## Oryza sativa Mitochondrial outer membrane protein porin 3 (VDAC3) [Q7F4F8]

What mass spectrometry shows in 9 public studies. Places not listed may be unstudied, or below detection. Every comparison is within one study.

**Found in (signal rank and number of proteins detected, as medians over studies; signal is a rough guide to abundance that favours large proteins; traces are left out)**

- seed  no. 400 of 6000 (1 study)
- leaf  no. 1100 of 6200 (5 studies, 380 to 2800)
- shoot (Oryza sativa with Rhizoctonia solani)  no. 940 of 4300 (1 study)
- shoot  no. 990 of 4300 (1 study)
- leaf (Oryza sativa with Magnaporthe oryzae)  no. 820 of 2300 (1 study)
- anther  no. 820 of 1700 (1 study)
- cultured cells  no. 890 of 1900 (1 study)
- seedling  no. 2600 of 4200 (1 study)

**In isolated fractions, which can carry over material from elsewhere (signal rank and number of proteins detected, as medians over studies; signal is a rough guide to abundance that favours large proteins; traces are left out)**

- shoot, extracellular vesicles (Oryza sativa with Rhizoctonia solani)  no. 520 of 3300 (1 study)
- shoot, extracellular vesicles  no. 930 of 3900 (1 study)